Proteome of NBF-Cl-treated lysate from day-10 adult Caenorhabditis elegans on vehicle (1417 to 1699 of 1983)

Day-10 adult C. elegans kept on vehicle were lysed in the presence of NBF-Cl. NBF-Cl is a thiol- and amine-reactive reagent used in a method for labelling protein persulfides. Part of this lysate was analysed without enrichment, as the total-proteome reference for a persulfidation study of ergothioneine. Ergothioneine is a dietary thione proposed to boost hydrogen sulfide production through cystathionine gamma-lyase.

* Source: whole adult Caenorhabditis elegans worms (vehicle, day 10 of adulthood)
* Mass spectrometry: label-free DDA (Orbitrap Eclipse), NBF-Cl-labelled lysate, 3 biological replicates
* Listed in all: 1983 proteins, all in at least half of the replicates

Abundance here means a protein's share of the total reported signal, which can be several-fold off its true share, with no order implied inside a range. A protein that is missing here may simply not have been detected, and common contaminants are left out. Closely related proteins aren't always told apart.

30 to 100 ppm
air-1 (Aurora kinase) [G5EDL3]; alh-7 (Succinate-semialdehyde dehydrogenase, mitochondrial) [O02266]; amph-1 (Amphiphysin) [Q21004]; arx-3 (Actin-related protein 2/3 complex subunit) [A0A3P6PCS5]; arx-4 (Probable actin-related protein 2/3 complex subunit 2) [Q8WTM6]; arx-6 (Probable actin-related protein 2/3 complex subunit 4) [P58798]; asp-1 (Aspartic protease 1) [G5EEI4]; atg-18 (Autophagy-related protein 18) [O16466]; ath-1 (palmitoyl-protein hydrolase) [Q21224]; B0001.4 (Probable uridine-cytidine kinase) [Q17413]; C14B9.2 (Probable protein disulfide-isomerase A4) [P34329]; C27H6.8 (MYG1 protein C27H6.8) [O17606]; cdkr-3 (CDK5RAP3 protein homolog) [Q9U2Y2]; cee-1 (Conserved Edge Expressed protein) [Q19824]; CELE_D1086.1 (T20D4.11-like domain-containing protein) [O17726]; CELE_F21D5.7 (Signal recognition particle 54 kDa protein) [G5EE80]; CELE_F25E2.2 (Abnormal cell migration protein 18-like fibronectin type I domain-containing protein) [G4SF79]; CELE_F56A8.3 (Disease resistance R13L4/SHOC-2-like LRR domain-containing protein) [Q95ZS5]; CELE_K02B12.7 (ADP-ribosylation factor GTPase-activating protein 1) [P90904].
CELE_M57.2 (Geranylgeranyl transferase type-2 subunit alpha) [Q9TYY0]; CELE_R02C2.7 (DUF4440 domain-containing protein) [Q7KPV8]; CELE_T26E3.4 (RWD domain-containing protein) [O18131]; CELE_Y116A8C.27 (ATP synthase mitochondrial F1 complex assembly factor 2) [Q9U2U3]; CELE_Y47G6A.21 (DeHydrogenases, Short chain) [Q9BL81]; CELE_Y82E9BR.18 (Nuclear export mediator factor NEMF) [Q9BKR5]; CELE_ZK1055.7 (Protein F37C4.5) [O76449]; cpf-2 (RRM domain-containing protein) [O45577]; csnk-1 (Casein kinase I gamma) [Q8WQ99]; cul-1 (Cullin-1) [Q17389]; cyn-13 (Peptidyl-prolyl cis-trans isomerase E) [Q9U2S6]; dnj-30 (J domain-containing protein) [Q95Y44]; dpf-4 (Peptidase S9 prolyl oligopeptidase catalytic domain-containing protein) [Q19086]; egc-2 (CCHC-type domain-containing protein) [Q18244]; emb-4 (Intron-binding protein aquarius) [Q9U1Q7]; F54C8.7 (Uncharacterized protein F54C8.7) [P34445]; faah-4 (Monoglyceride lipase faah-4) [Q9U217]; fem-2 (Protein phosphatase fem-2) [P49594]; fipp-1 (Pre-mRNA polyadenylation factor Fip1 domain-containing protein) [A0A164D3G3].
gfm-1 (Elongation factor G, mitochondrial) [Q9XV52]; gsp-1 (Serine/threonine-protein phosphatase PP1-alpha) [Q27497]; gsp-2 (Serine/threonine-protein phosphatase PP1-beta) [P48727]; gst-6 (Probable glutathione S-transferase 6) [P91252]; gsy-1 (Glycogen [starch] synthase) [Q9U2D9]; imb-1 (Importin N-terminal domain-containing protein) [Q9BIB8]; inx-13 (Innexin) [O44887]; kin-36 (Protein kinase domain-containing protein) [O44561]; lec-3 (32 kDa beta-galactoside-binding lectin lec-3) [Q09581]; lev-11 (Tropomyosin isoforms c/e) [Q27249]; lgg-2 (Protein lgg-2) [Q23536]; lron-7 (LRRCT domain-containing protein) [A0A4V0IJI7]; mac-1 (Protein mac-1) [Q9NAG4]; mca-3 (Calcium-transporting ATPase) [Q95XP6]; mrps-22 (Mitochondrial Ribosomal Protein, Small) [Q9U3Q0]; msi-1 (RNA-binding protein Musashi homolog 1) [G5EFS2]; nasp-1 (Protein NASP homolog 1) [Q17886]; nuc-1 (Deoxyribonuclease-2) [Q17778]; nuo-4 (NADH dehydrogenase [ubiquinone] 1 alpha subcomplex subunit 10, mitochondrial) [Q21233].
oma-1 (CCCH-type zinc finger protein oma-1) [G5EC86]; pabp-2 (RRM domain-containing protein) [Q93233]; prp-17 (Pre-mRNA-processing factor 17) [O44729]; R09H10.3 (Probable 5-hydroxyisourate hydrolase R09H10.3) [Q21882]; rpl-11.1 (Large ribosomal subunit protein uL5A) [Q94300]; sftb-1 (Splicing factor 3B subunit 1 domain-containing protein) [G5EEQ8]; skr-12 (Skp1-related protein) [G5EGD5]; skr-2 (Skp1-related protein) [G5EDD8]; sly-1 (Sec1 family domain-containing protein 1) [Q20364]; smr-1 (Tudor domain-containing protein) [Q95Y51]; spg-7 (AFG3-like protein spg-7) [Q9N3T5]; stam-1 (Signal transducing adapter molecule 1) [O01498]; sur-6 (Serine/threonine-protein phosphatase 2A regulatory subunit sur-6) [G5EDR3]; swsn-2.2 (SWI/SNF chromatin-remodeling accessory subunit 2) [O02101]; tac-1 (Transforming acid coiled-coil-containing protein 1) [G5ECG0]; timm-17B.1 (Probable mitochondrial import inner membrane translocase subunit tim-17B.1) [O44477]; tin-44 (Probable mitochondrial import inner membrane translocase subunit tin-44) [O02161]; ttr-17 (Transthyretin-like family protein) [Q9XWL1]; ttr-31 (Transthyretin-like family protein) [Q93805].
ttr-36 (Transthyretin-like family protein) [Q45EK1]; twk-18 (TWiK family of potassium channels protein 18) [Q18120]; unc-73 (Rho guanine nucleotide exchange factor 26) [H2KYM3]; vps-35 (Vacuolar protein sorting-associated protein 35) [Q21053]; W09H1.5 (Enoyl-[acyl-carrier-protein] reductase, mitochondrial) [O45903]; wah-1 (Pyr_redox_2 domain-containing protein) [Q9U229]; wapl-1 (Wings apart-like protein homolog 1) [H2L0H5]; Y47D3A.21 (Density-regulated protein homolog) [Q9NAH4]; ZK688.5 (Uncharacterized protein ZK688.5) [P34675].

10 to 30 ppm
5N226 (Alpha-2-macroglobulin RAP C-terminal domain-containing protein) [G5EF26]; aap-1 (Phosphoinositide 3-kinase adapter subunit) [G5EDP9]; acox-1.2 (Acyl-coenzyme A oxidase acox-1.2) [O62137]; acp-7 (ACid Phosphatase family) [Q9GUF1]; acs-14 (4-coumarate--CoA ligase) [Q19339]; acs-5 (Long-chain-fatty-acid--CoA ligase) [Q9XWD1]; B0416.5 (Uncharacterized protein B0416.5) [Q11073]; bcat-1 (Branched-chain-amino-acid aminotransferase, cytosolic) [P54688]; brp-1 (Bypass of Response to Pheromone in yeast) [Q9U1S2]; C01B4.6 (Aldose 1-epimerase) [G5ECR6]; C05D9.9 (TransThyretin-Related family domain) [H2KYG6]; C08F8.9 (Uncharacterized protein) [Q7YX96]; C10C5.4 (N-acyl-aliphatic-L-amino acid amidohydrolase) [Q17899]; C16C10.4 (Probable histone deacetylase complex subunit SAP18) [Q09250]; C24G6.8 (Probable peptidyl-tRNA hydrolase 2) [O76387]; C26B9.5 (Serine protease K12H4.7) [Q18198]; C30F12.5 (AbLIM_anchor domain-containing protein) [H2KZ48]; C37C3.2 (Eukaryotic translation initiation factor 5) [Q22918]; C37H5.13 (Acyl-coenzyme A thioesterase 8) [Q95Q68].
C50D2.7 (Probable ADP-dependent glucokinase) [Q86S40]; C50F4.16 (Uridine diphosphate glucose pyrophosphatase NUDT14) [Q95ZW9]; C53D5.5 (Gamma-glutamyltranspeptidase 1) [V6CLP9]; ccf-1 (CCR4-NOT transcription complex subunit 7) [Q17345]; cdc-73 (Cell division cycle protein 73) [Q9N5U5]; cdd-2 (Cytidine deaminase) [Q20628]; cdr-4 (CaDmium Responsive) [G5EDZ7]; cdr-6 (CaDmium Responsive) [G5EET3]; CELE_D1054.3 (SGS domain-containing protein) [Q18949]; CELE_F08F8.7 (Ribulose-phosphate 3-epimerase) [Q95ZW2]; CELE_F09E5.7 (PI31_Prot_N domain-containing protein) [Q19257]; CELE_F10E7.5 (Ribosome assembly factor mrt4) [Q19302]; CELE_F17E9.4 (TransThyretin-Related family domain) [O61522]; CELE_F25H2.4 (MPN domain-containing protein) [Q93568]; CELE_F32D8.12 (D-lactate dehydrogenase (cytochrome)) [Q7JLJ0]; CELE_F35E12.10 (CUB-like domain-containing protein) [O02362]; CELE_F39B2.3 (15-oxoprostaglandin 13-reductase) [O45496]; CELE_F48C1.6 (OCIA domain-containing protein) [O01572]; CELE_F53F4.11 (Ribosomal L1 domain-containing protein) [Q20720].
CELE_F53H1.4 (PHD-type domain-containing protein) [O45075]; CELE_F54A3.2 (TOG domain-containing protein) [Q9N4J7]; CELE_F56C9.10 (BCAS3 WD40 domain-containing protein) [A0A486WX46]; CELE_R186.3 (ADP-ribosylation factor-related protein 1) [Q22013]; CELE_R53.5 (Peroxiredoxin-like 2A) [Q22020]; CELE_T19D12.1 (VWFA domain-containing protein) [A0A2C9C3B5]; CELE_T24B8.4 (WH2 domain-containing protein) [Q22715]; CELE_Y39A3CL.4 (TLDc domain-containing protein) [H2L0P9]; CELE_Y48G10A.1 (S-formylglutathione hydrolase) [G5EF86]; CELE_Y53F4B.18 (Amidase domain-containing protein) [Q9NAB7]; CELE_Y54E10A.6 (B3/B4 tRNA-binding domain-containing protein) [Q9N3F2]; CELE_Y54F10AR.1 (Phosphatidylinositol transfer protein N-terminal domain-containing protein) [Q965T2]; CELE_Y57E12AL.6 (Uncharacterized protein) [Q9N336]; CELE_ZK1307.8 (Glucosidase 2 subunit beta) [G5EC87]; CELE_ZK84.1 (Flocculation protein FLO11) [Q23635]; CELE_ZK909.3 (Guanosine-3',5'-bis(diphosphate) 3'-pyrophosphohydrolase MESH1) [O18307]; cgp-1 (GTP-binding protein cgp-1) [Q18905]; clec-91 (C-type lectin domain-containing protein 91) [Q94417]; clp-7 (Calpain catalytic domain-containing protein) [Q9N4B1].
coq-6 (Ubiquinone biosynthesis monooxygenase COQ6, mitochondrial) [O01884]; coq-8 (Atypical kinase coq-8, mitochondrial) [Q18486]; crn-1 (Flap endonuclease 1) [Q9N3T2]; cuc-1 (Copper transport protein ATOX1) [G5EE41]; cul-2 (Cullin-2) [Q17390]; cwc-15 (Spliceosome-associated protein CWC15 homolog) [O45766]; daf-18 (Phosphatidylinositol 3,4,5-trisphosphate 3-phosphatase and dual-specificity protein phosphatase daf-18) [G5EE01]; ddi-1 (Protein DDI1 homolog 1) [Q17569]; ddo-3 (D-aspartate oxidase 3) [O01739]; ddx-27 (RNA helicase) [Q95XM9]; dhs-19 (DeHydrogenases, Short chain) [Q22392]; dnj-19 (DNaJ domain (Prokaryotic heat shock protein)) [O16303]; dnj-25 (J domain-containing protein) [A0A486WXP9]; dpl-1 (Transcription factor dpl-1) [Q22703]; dpy-18 (Prolyl 4-hydroxylase subunit alpha-1) [Q10576]; ebp-1 (Microtubule End Binding Protein) [Q9GRZ1]; edc-4 (FHA domain-containing protein) [Q8ITV7]; egl-30 (Guanine nucleotide-binding protein subunit alpha) [G5EGU1]; eif-3.E (Eukaryotic translation initiation factor 3 subunit E) [O61820].
F36G3.2 (Uncharacterized protein F36G3.2) [Q09318]; F44B9.8 (Probable replication factor C subunit 5) [P34429]; F52B11.2 (Probable phosphomannomutase) [Q9XUE6]; F58H1.3 (Enolase-phosphatase E1) [Q21012]; far-5 (Fatty-acid and retinol-binding protein 1) [B5U8N0]; gck-1 (Germinal center kinase 1) [H2L099]; glod-4 (Glyoxalase 1) [Q09253]; gop-2 (GPN-loop GTPase 1) [P46577]; gop-3 (SAM50-like protein gop-3) [P46576]; gpd-3 (Glyceraldehyde-3-phosphate dehydrogenase 3) [P17330]; gss-1 (Glutathione synthetase) [Q21549]; gst-26 (glutathione transferase) [Q9NAB4]; ham-3 (SWI/SNF chromatin-remodeling accessory subunit 1) [Q09646]; hgrs-1 (Hepatocyte growth factor-regulated tyrosine kinase substrate) [Q17796]; him-1 (Structural maintenance of chromosomes protein 1) [O01789]; hmg-1.2 (High mobility group protein 1.2) [Q09390]; hpl-2 (Chromobox protein homolog hpl-2) [G5EDE2]; hrpf-2 (RRM domain-containing protein) [Q8MXR2]; hsp-75 (Histidine kinase/HSP90-like ATPase domain-containing protein) [Q2L6Y6].
immt-2 (MICOS complex subunit MIC60-2) [Q9XXN2]; inos-1 (Inositol-3-phosphate synthase) [G5ED01]; inx-15 (Innexin) [O61786]; ipla-1 (Intracellular phospholipase A1) [G5EEM9]; ivns-1 (BTB domain-containing protein) [Q21854]; K02D10.1 (Putative NipSnap protein K02D10.1) [P34492]; kgb-1 (GLH-binding kinase 1) [O44408]; knl-3 (Kinetochore NuLl) [O76406]; lec-12 (Galectin) [Q5ZR27]; let-502 (Rho-associated protein kinase let-502) [P92199]; let-60 (Ras protein let-60) [P22981]; lin-5 (Spindle apparatus protein lin-5) [P45970]; lmd-3 (Oxidation resistance protein 1) [A0A486WX74]; mdf-2 (HORMA domain-containing protein) [U4PC21]; metl-13 (Methyltransferase domain-containing protein) [Q17539]; mex-3 (K Homology domain-containing protein) [Q95R07]; mex-6 (Zinc finger protein mex-6) [Q09436]; mrp-5 (Multidrug resistance-associated protein 5) [G5EE72]; mrpl-41 (Large ribosomal subunit protein mL41) [P90993].
mrps-15 (Small ribosomal subunit protein uS15m) [Q9NAP9]; mrps-6 (Small ribosomal subunit protein bS6m) [O61791]; mtr-4 (mRNA transport homolog 4) [Q23223]; mtrr-1 (Methionine synthase reductase) [Q17574]; nck-1 (NCK (Non-Catalytic region of tyrosine Kinase) adaptor protein family) [Q95PW9]; nduf-2.2 (Complex I-49kD) [Q22800]; nep-1 (Neprilysin-1) [Q18673]; nex-2 (Annexin) [Q27512]; nfs-1 (cysteine desulfurase) [O61741]; ngp-1 (Nucleolar GTP-binding protein 2) [Q9XXN4]; nkcc-1 (Solute carrier family 12 member 1) [L8E912]; nmy-1 (Myosin-11) [A0A5E4LXR0]; noah-1 (NOmpA Homolog (Drosophila nompA: no mechanoreceptor potential A)) [H8W3Y1]; nola-3 (Putative H/ACA ribonucleoprotein complex subunit 3) [Q9XVR8]; npp-13 (Nuclear pore protein) [Q9BKT9]; npp-19 (Nucleoporin NUP35) [Q09601]; npp-24 (Protein npp-24) [Q09372]; nsun-1 (26S rRNA (cytosine-C(5))-methyltransferase nsun-1) [Q9TYV5]; otub-1 (Ubiquitin thioesterase otubain-like) [Q9XVR6].
paic-1 (Probable multifunctional protein ADE2) [Q10457]; pbs-2 (Proteasome subunit beta) [O62102]; pbs-7 (Proteasome subunit beta) [P90868]; pcp-3 (Peptidase S28) [O02252]; penr-1 (HMG box domain-containing protein) [O16487]; pept-1 (Peptide transporter family 1) [Q21219]; pes-7 (Calponin-homology (CH) domain-containing protein) [O17772]; pid-3 (Protein pid-3) [O76616]; pod-2 (Acetyl-CoA carboxylase) [Q9GZI3]; pola-1 (DNA polymerase) [C7IVS4]; pph-5 (Serine/threonine-protein phosphatase 5) [Q9NES8]; ppk-1 (PIPK domain-containing protein) [O01759]; pptr-2 (Serine/threonine protein phosphatase 2A regulatory subunit) [Q9U3Q1]; psme-3 (Proteasome activator complex subunit 3) [Q95PZ7]; ptpn-22 (Protein-tyrosine-phosphatase) [Q95Y26]; R04B3.2 (Putative N(4)-(beta-N-acetylglucosaminyl)-L-asparaginase) [Q21697]; R12E2.11 (Orotate phosphoribosyltransferase) [O61790]; ral-1 (small monomeric GTPase) [Q9N3F8]; rap-1 (Ras-related protein Rap-1) [Q18246].
rbm-34 (RRM domain-containing protein) [Q95QL3]; repo-1 (Splicing factor 3A subunit 2) [Q19335]; rhr-1 (Ammonium transporter AmtB-like domain-containing protein) [Q22947]; rme-2 (EGF-like domain-containing protein) [V6CIR8]; rml-5 (NAD(P)-binding domain-containing protein) [Q95XM5]; rpb-11 (Probable DNA-directed RNA polymerase II subunit RPB11) [Q9XVH6]; rpb-2 (DNA-directed RNA polymerase II subunit RPB2) [Q10578]; rsu-1 (Ras suppressor protein 1) [Q09497]; sbds-1 (Ribosome maturation protein SBDS) [Q23202]; scpl-4 (Mitochondrial import inner membrane translocase subunit TIM50) [A0A486WU22]; sftb-2 (PSP proline-rich domain-containing protein) [O16997]; slmp-1 (FHA domain-containing protein) [U4PR75]; smap-1 (Arf-GAP domain-containing protein) [O18181]; snx-6 (PX domain-containing protein) [D9PTP6]; sod-4 (Superoxide dismutase [Cu-Zn]) [G5ECR5]; spl-3 (sphinganine-1-phosphate aldolase) [Q966E7]; spon-1 (Spondin-1) [Q19305]; spt-5 (Transcription elongation factor SPT5) [Q21338]; srlf-34 (SXP/RAL-2 family protein Ani s 5-like cation-binding domain-containing protein) [Q23683].
stim-1 (Stromal interaction molecule 1) [G5EF60]; swsn-7 (SWI/SNF chromatin remodeling complex subunit swsn-7) [Q09441]; T05H10.4 (Uncharacterized protein T05H10.4) [Q09348]; T09B9.4 (Uncharacterized protein T09B9.4) [Q09350]; T16G12.1 (Putative aminopeptidase-2) [Q22531]; tbb-4 (Tubulin beta-4 chain) [P41937]; tiar-2 (RRM domain-containing protein) [Q9U2F5]; tmed-4 (GOLD domain-containing protein) [Q9U1Z4]; tns-1 (Tensin homolog) [H2L045]; tnt-3 (TropoNin T) [H2KYL8]; tomm-70 (Mitochondrial import receptor subunit tomm-70) [Q02335]; trxr-1 (thioredoxin-disulfide reductase (NADPH)) [V6CLN2]; tyr-4 (ShKT domain-containing protein) [O01497]; ubc-7 (Probable ubiquitin-conjugating enzyme E2 7) [P34477]; ula-1 (NEDD8-activating enzyme E1 regulatory subunit) [A0A2K5ATU0]; unc-52 (Basement membrane-specific heparan sulfate proteoglycan core protein) [G5EEI5]; unc-96 (CRE-UNC-96 protein) [O76566]; usip-1 (U6 snRNA-specific terminal uridylyltransferase) [Q23652]; vrk-1 (Serine/threonine-protein kinase VRK1) [Q19848].
wbp-2 (GRAM domain-containing protein) [Q18966]; wdr-4 (tRNA (guanine-N(7)-)-methyltransferase non-catalytic subunit) [Q23232]; xpo-2 (Exportin-2) [Q965V4]; Y39B6A.33 (Ribosome biogenesis protein NOP53) [Q9NEU5]; ymel-1 (ATP-dependent zinc metalloprotease YME1 homolog) [P54813]; zig-9 (Ig-like domain-containing protein) [Q95Y79]; zmp-3 (Matrix metalloproteinase-C) [G5EBU3]; zwl-1 (Protein zwilch homolog) [Q95XP9].